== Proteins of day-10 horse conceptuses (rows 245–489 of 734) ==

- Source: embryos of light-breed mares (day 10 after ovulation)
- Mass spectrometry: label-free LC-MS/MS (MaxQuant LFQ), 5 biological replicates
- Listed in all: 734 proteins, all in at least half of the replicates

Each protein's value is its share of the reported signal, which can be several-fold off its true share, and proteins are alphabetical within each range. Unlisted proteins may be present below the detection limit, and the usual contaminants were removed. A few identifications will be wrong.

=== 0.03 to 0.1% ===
Id	Protein name
ANXA1	Annexin A1
FTH1	Ferritin heavy chain
HBA	Hemoglobin subunit alpha
NP_001077067.1	estradiol 17-beta-dehydrogenase 1
NP_001131081.1	thioredoxin reductase 1, cytoplasmic
NP_001157490.1	hemoglobin subunit beta
NP_001273785.1	protein SGT1 homolog
NP_001288079.1	dihydrolipoyl dehydrogenase, mitochondrial
NP_001288219.1	GTP-binding protein SAR1a
NP_001288220.1	eukaryotic translation initiation factor 3 subunit E
NP_001296114.1	lupus La protein
NP_001296147.1	cytosol aminopeptidase
NP_001296253.1	hsc70-interacting protein
NP_001296335.1	renin receptor precursor
NP_001296342.1	ADP/ATP translocase 2
XP_001488151.1	ruvB-like 1
XP_001489101.1	pyruvate dehydrogenase E1 component subunit beta, mitochondrial
XP_001489506.1	fatty acid-binding protein, epidermal
XP_001489519.1	60S ribosomal protein L31
XP_001489748.2	DNA replication licensing factor MCM6 isoform X1
XP_001489917.1	ADP-ribosylation factor 4
XP_001490235.1	ruvB-like 2 isoform X1
XP_001491200.1	60S ribosomal protein L30
XP_001491217.1	cystatin-B
XP_001491236.5	ras-related protein Rab-1B
XP_001491320.1	proteasome subunit alpha type-6 isoform X2
XP_001491955.1	transmembrane emp24 domain-containing protein 10
XP_001492114.4	galactokinase
XP_001492353.2	prostaglandin E synthase 3
XP_001492849.2	4-trimethylaminobutyraldehyde dehydrogenase isoform X1
XP_001493825.4	endoplasmic reticulum resident protein 29 isoform X1
XP_001494140.2	26S proteasome regulatory subunit 4
XP_001494538.3	proteasome subunit beta type-5
XP_001494651.1	NADH dehydrogenase
XP_001494771.1	proliferating cell nuclear antigen
XP_001494837.1	transcobalamin-2 isoform X2
XP_001495448.1	protein/nucleic acid deglycase DJ-1 isoform X3
XP_001496310.3	serine/threonine-protein phosphatase 2A 65 kDa regulatory subunit A alpha isoform
XP_001496666.1	2-oxoglutarate dehydrogenase, mitochondrial isoform X3
XP_001496819.1	polypeptide N-acetylgalactosaminyltransferase 1
XP_001497214.1	ATP synthase subunit O, mitochondrial
XP_001497971.1	trifunctional purine biosynthetic protein adenosine-3
XP_001498007.1	NADH dehydrogenase
XP_001498078.3	flavin reductase (NADPH)
XP_001498346.1	glutamine--tRNA ligase isoform X1
XP_001498459.1	26S proteasome regulatory subunit 6B
XP_001499422.1	proteasome subunit beta type-1
XP_001500230.1	importin subunit alpha-1
XP_001500629.1	NADH dehydrogenase
XP_001501256.1	eukaryotic translation initiation factor 3 subunit L
XP_001501616.1	40S ribosomal protein S19
XP_001501871.2	dihydrolipoyllysine-residue acetyltransferase component of pyruvate dehydrogenase complex, mitochondrial
XP_001502982.2	DNA replication licensing factor MCM3
XP_001503253.2	lamin-B1
XP_001503321.1	arginine--tRNA ligase, cytoplasmic
XP_001503467.1	60S ribosomal protein L24
XP_001503630.1	14-3-3 protein theta
XP_001503867.5	eukaryotic translation initiation factor 3 subunit I isoform X1
XP_001503911.2	annexin A7 isoform X2
XP_001504098.1	nuclear migration protein nudC
XP_001504139.1	protein lin-28 homolog A
XP_001504338.2	glyoxylate reductase/hydroxypyruvate reductase
XP_001504802.1	proteasome subunit beta type-6
XP_001504803.1	vitelline membrane outer layer protein 1 homolog
XP_001504993.1	proteasome subunit alpha type-1
XP_001914764.3	coatomer subunit alpha isoform X2
XP_001914838.1	26S proteasome regulatory subunit 7
XP_001915198.1	apoptosis-inducing factor 1, mitochondrial isoform X2
XP_001916911.4	lysosomal protective protein
XP_001917964.1	ATP synthase F(0) complex subunit B1, mitochondrial
XP_003362441.1	60S ribosomal protein L23
XP_003362780.1	40S ribosomal protein S15a
XP_003364577.1	60S ribosomal protein L34
XP_003365514.1	AP-1 complex subunit beta-1 isoform X4
XP_005596442.1	branched-chain-amino-acid aminotransferase, mitochondrial isoform X3
XP_005597737.1	myb-binding protein 1A
XP_005598312.2	4F2 cell-surface antigen heavy chain isoform X2
XP_005598405.1	NADH dehydrogenase
XP_005599868.1	cytochrome c oxidase subunit 5B, mitochondrial
XP_005599927.2	succinate--CoA ligase
XP_005600007.1	UTP--glucose-1-phosphate uridylyltransferase isoform X3
XP_005601642.1	obg-like ATPase 1 isoform X1
XP_005601814.1	eukaryotic translation initiation factor 4 gamma 1 isoform X5
XP_005603676.1	histone H1.2
XP_005603752.1	spliceosome RNA helicase DDX39B
XP_005606554.1	ubiquitin-conjugating enzyme E2 N
XP_005607295.1	adenylate kinase 2, mitochondrial isoform X2
XP_005607446.1	dolichyl-diphosphooligosaccharide--protein glycosyltransferase 48 kDa subunit
XP_005608761.1	general vesicular transport factor p115 isoform X4
XP_005609270.1	lanosterol 14-alpha demethylase
XP_005610028.1	transgelin-2
XP_005610096.1	farnesyl pyrophosphate synthase isoform X2
XP_005610149.1	40S ribosomal protein S27 isoform X1
XP_005610680.2	tubulin alpha-1D chain
XP_014584179.1	60S ribosomal protein L26
XP_014584784.1	60S ribosomal protein L10
XP_014586048.1	ras GTPase-activating protein-binding protein 1 isoform X2
XP_014586537.1	MICOS complex subunit MIC60 isoform X2
XP_014586744.2	trifunctional enzyme subunit beta, mitochondrial
XP_014586907.1	actin-related protein 2/3 complex subunit 4 isoform X14
XP_014588155.2	mitochondrial import receptor subunit TOM70
XP_014588675.1	hexokinase-1 isoform X3
XP_014588898.1	cyclin-dependent kinase 1
XP_014594823.2	MICOS complex subunit MIC19 isoform X4
XP_014595559.1	di-N-acetylchitobiase
XP_014596607.2	leucine-rich repeat-containing protein 59
XP_014597308.2	AP-2 complex subunit beta isoform X2
XP_023471819.1	eukaryotic translation initiation factor 3 subunit C isoform X2
XP_023472797.1	calnexin
XP_023473380.1	catenin alpha-1
XP_023473382.1	eukaryotic peptide chain release factor subunit 1
XP_023473563.1	sorting nexin-2
XP_023474523.1	creatine kinase U-type, mitochondrial
XP_023474559.1	S-adenosylmethionine synthase
XP_023474706.1	V-type proton ATPase subunit B, kidney isoform
XP_023474895.1	epithelial cell adhesion molecule isoform X2
XP_023475382.1	40S ribosomal protein S7
XP_023475584.1	catenin beta-1 isoform X1
XP_023475641.1	ras-related protein Rab-7a
XP_023476465.1	60S ribosomal protein L14
XP_023477516.1	importin-5 isoform X1
XP_023477819.1	heterogeneous nuclear ribonucleoprotein A3 isoform X2
XP_023478255.1	elongation factor 1-beta
XP_023478573.1	actin-related protein 3
XP_023479485.1	beta-1,4-galactosyltransferase 4
XP_023481141.1	adenosine kinase isoform X2
XP_023481477.1	disabled homolog 2 isoform X2
XP_023481677.1	succinate dehydrogenase
XP_023481842.1	sorting nexin-5
XP_023482380.1	cell division control protein 42 homolog isoform X1
XP_023482501.1	ubiquitin-conjugating enzyme E2 variant 1 isoform X1
XP_023482627.1	proteasome subunit alpha type-7
XP_023482831.1	cathepsin L1 isoform X2
XP_023482871.1	cathepsin L1
XP_023483228.1	40S ribosomal protein S17
XP_023483236.1	beta-1,4-galactosyltransferase 1
XP_023483506.1	26S proteasome regulatory subunit 10B
XP_023483721.1	eukaryotic translation initiation factor 2 subunit 1
XP_023483749.1	alpha-actinin-1 isoform X2
XP_023483881.1	dihydrolipoyllysine-residue succinyltransferase component of 2-oxoglutarate dehydrogenase complex, mitochondrial isoform X2
XP_023484751.1	neutrophil gelatinase-associated lipocalin isoform X2
XP_023484824.1	protein SET isoform X3
XP_023484914.1	argininosuccinate synthase
XP_023485493.1	sialic acid synthase
XP_023485520.1	endoplasmic reticulum resident protein 44 isoform X1
XP_023486088.1	UMP-CMP kinase
XP_023486654.1	N(4)-(beta-N-acetylglucosaminyl)-L-asparaginase
XP_023486740.1	nuclear autoantigenic sperm protein isoform X1
XP_023487015.1	myosin-9
XP_023487250.1	nucleosome assembly protein 1-like 1 isoform X2
XP_023487794.1	isopentenyl-diphosphate Delta-isomerase 1
XP_023487994.1	nuclease-sensitive element-binding protein 1 isoform X1
XP_023488568.1	fumarate hydratase, mitochondrial
XP_023488588.1	polyadenylate-binding protein 4 isoform X7
XP_023489432.1	splicing factor, proline- and glutamine-rich isoform X1
XP_023489698.1	B-cell receptor-associated protein 31
XP_023489853.1	ATP-dependent RNA helicase DDX3X isoform X2
XP_023489957.1	tyrosine--tRNA ligase, cytoplasmic isoform X1
XP_023490079.1	RNA-binding motif protein, X chromosome
XP_023490651.1	retinoic acid receptor responder protein 1-like isoform X3
XP_023491168.1	14-3-3 protein sigma
XP_023491331.1	basement membrane-specific heparan sulfate proteoglycan core protein isoform X10
XP_023491740.1	guanine nucleotide-binding protein G(I)/G(S)/G(T) subunit beta-1
XP_023492657.1	glutaredoxin-3
XP_023492663.1	vacuolar protein sorting-associated protein 35
XP_023493277.1	adenine phosphoribosyltransferase isoform X2
XP_023493364.1	ornithine aminotransferase, mitochondrial
XP_023493613.1	heterogeneous nuclear ribonucleoprotein D-like isoform X2
XP_023493618.1	heterogeneous nuclear ribonucleoprotein D0 isoform X3
XP_023493776.1	serine protease HTRA1
XP_023494222.1	alpha-2-macroglobulin receptor-associated protein
XP_023494357.1	eukaryotic translation initiation factor 3 subunit A
XP_023495012.1	calcium-binding mitochondrial carrier protein Aralar2 isoform X1
XP_023495051.1	cytochrome c oxidase subunit NDUFA4
XP_023497179.1	F-actin-capping protein subunit alpha-1
XP_023497583.1	far upstream element-binding protein 1 isoform X13
XP_023499469.1	poly(rC)-binding protein 2 isoform X28
XP_023499578.1	nascent polypeptide-associated complex subunit alpha isoform X6
XP_023499607.1	serine hydroxymethyltransferase, mitochondrial isoform X2
XP_023499728.1	cullin-associated NEDD8-dissociated protein 1 isoform X1
XP_023499841.1	vigilin
XP_023499997.1	inorganic pyrophosphatase
XP_023500341.1	far upstream element-binding protein 2 isoform X2
XP_023500683.1	coatomer subunit delta isoform X2
XP_023501084.1	peroxiredoxin-2 isoform X2
XP_023501186.1	interleukin enhancer-binding factor 3 isoform X6
XP_023501321.1	heterogeneous nuclear ribonucleoprotein M isoform X10
XP_023501531.1	ras-related protein Rab-6A isoform X2
XP_023502400.1	ran-specific GTPase-activating protein isoform X3
XP_023502473.1	small nuclear ribonucleoprotein Sm D3
XP_023502588.1	14-3-3 protein eta
XP_023503673.1	protein ERGIC-53 isoform X2
XP_023504380.1	acyl-protein thioesterase 1 isoform X2
XP_023505076.1	cytochrome c1, heme protein, mitochondrial
XP_023505268.1	xaa-Pro dipeptidase
XP_023505306.1	ras GTPase-activating-like protein IQGAP1 isoform X1
XP_023505443.1	heterogeneous nuclear ribonucleoprotein L isoform X1
XP_023505642.1	isocitrate dehydrogenase
XP_023506009.1	lactadherin isoform X3
XP_023506300.1	60S ribosomal protein L28 isoform X1
XP_023506535.1	heterogeneous nuclear ribonucleoprotein Q isoform X3
XP_023507296.1	transcription intermediary factor 1-beta isoform X2
XP_023507419.1	nucleoside diphosphate kinase A isoform X2
XP_023507541.1	rho GDP-dissociation inhibitor 1
XP_023507826.1	ATP synthase subunit d, mitochondrial isoform X2
XP_023508313.1	isocitrate dehydrogenase
XP_023508460.1	proteasome subunit alpha type-4 isoform X1
XP_023508807.1	26S proteasome non-ATPase regulatory subunit 11
XP_023509012.1	clustered mitochondria protein homolog isoform X3
XP_023510076.1	peroxiredoxin-5, mitochondrial
XP_023510149.1	EH domain-containing protein 1
XP_023510426.1	7-dehydrocholesterol reductase
XP_023510539.1	transaldolase
XP_023510598.1	ribonuclease inhibitor
XP_023510672.1	cathepsin D
XP_023510782.1	NADPH--cytochrome P450 reductase isoform X3

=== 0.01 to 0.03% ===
Gene or accession	Description
CYP19A1	Aromatase
NP_001243852.1	heat shock 70kDa protein 1A
NP_001273787.1	tRNA-splicing ligase RtcB homolog
XP_001490409.2	spermidine synthase
XP_001492367.3	proteasome subunit beta type-4
XP_001494251.1	eukaryotic translation initiation factor 2 subunit 3
XP_001496152.1	tropomyosin alpha-3 chain isoform X10
XP_001496882.1	peroxiredoxin-6
XP_001497523.3	serine-threonine kinase receptor-associated protein
XP_001500539.3	NADH dehydrogenase
XP_001502201.1	transmembrane emp24 domain-containing protein 9
XP_001504231.1	tubulin alpha-1C chain
XP_001915437.1	L-threonine 3-dehydrogenase, mitochondrial
XP_001917242.3	adenylosuccinate lyase isoform X1
XP_001918015.3	26S proteasome non-ATPase regulatory subunit 13
XP_005598966.1	eukaryotic peptide chain release factor GTP-binding subunit ERF3A
XP_023474105.1	ADP-ribosylation factor 1
XP_023474726.1	annexin A4
XP_023476848.1	ceruloplasmin isoform X2
XP_023484241.1	creatine kinase B-type
XP_023487141.1	probable ATP-dependent RNA helicase DDX17 isoform X2
XP_023489899.1	iduronate 2-sulfatase
XP_023491281.1	UDP-glucose 4-epimerase
XP_023491823.1	45 kDa calcium-binding protein
XP_023493081.1	alanine--tRNA ligase, cytoplasmic isoform X2
XP_023493734.1	deleted in malignant brain tumors 1 protein-like
XP_023494751.1	adipocyte enhancer-binding protein 1 isoform X2
XP_023506422.1	CD109 antigen isoform X1
XP_023508421.1	puromycin-sensitive aminopeptidase isoform X1